Macaca mulatta CGREF1 – Cell growth regulator with EF hand domain protein 1

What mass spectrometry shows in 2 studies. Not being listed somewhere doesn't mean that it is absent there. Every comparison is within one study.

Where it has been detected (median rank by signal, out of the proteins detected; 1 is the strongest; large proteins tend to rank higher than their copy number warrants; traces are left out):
cerebrospinal fluid	#210 of 750 (1 study)
pituitary gland	#2300 of 7200 (1 study)
duodenum	#2800 of 5900 (1 study)
stomach	#3500 of 6600 (1 study)